Arabidopsis thaliana cytosolic-GLYK line shoots 24 hours versus 2 minutes after transfer from high CO2 to air

Glycerate kinase (GLYK) carries out the last step of photorespiration, returning glycerate to the Calvin cycle as 3-phosphoglycerate, and was previously thought to localize exclusively to the chloroplast. The study showed that an N-terminally shortened, cytosolic GLYK isoform is produced under shade. Seedlings of a line designated cytGLYK, built around this isoform, were grown in 0.2% CO2, moved to ambient air, and their shoots were analysed by GC-TOF mass spectrometry after 2 minutes and after 24 hours.

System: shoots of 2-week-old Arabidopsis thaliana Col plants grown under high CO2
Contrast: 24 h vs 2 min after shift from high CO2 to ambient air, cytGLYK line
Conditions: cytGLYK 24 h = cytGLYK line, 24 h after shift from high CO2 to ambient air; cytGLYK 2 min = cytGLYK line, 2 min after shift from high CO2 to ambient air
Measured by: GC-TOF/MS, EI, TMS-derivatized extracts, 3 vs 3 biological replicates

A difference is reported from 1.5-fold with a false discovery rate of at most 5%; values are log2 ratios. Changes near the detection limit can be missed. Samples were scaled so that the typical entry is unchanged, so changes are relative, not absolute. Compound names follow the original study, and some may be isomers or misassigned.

Of 78 compounds compared, 7 were higher and 5 lower in “cytGLYK 24 h” than in “cytGLYK 2 min”.

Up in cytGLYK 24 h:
Glycine: +4.9, 3/3 agree; Glyceric acid: +2.9, 3/3 agree; Phenylalanine: +1.7, 3/3 agree; Tryptophan: +1.4, 3/3 agree; Histidine: +1.3, 3/3 agree; Threonine: +1.2, 3/3 agree; Leucine: +1.1, 3/3 agree.

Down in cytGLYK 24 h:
Maltose: -4.9, 3/3 agree; Quinic acid: -2.4, 3/3 agree; 2-Oxoglutaric acid: -1.6, 3/3 agree; Mannose: -1.4, 3/3 agree; Aspartic acid: -1.2, 3/3 agree.

Glycine and glyceric acid show the largest increases, reflecting increased photorespiration once the plants breathe normal air. Several aromatic amino acids, branched-chain leucine and histidine rise too. Maltose, a product of starch breakdown, falls sharply, along with quinic acid and 2-oxoglutaric acid.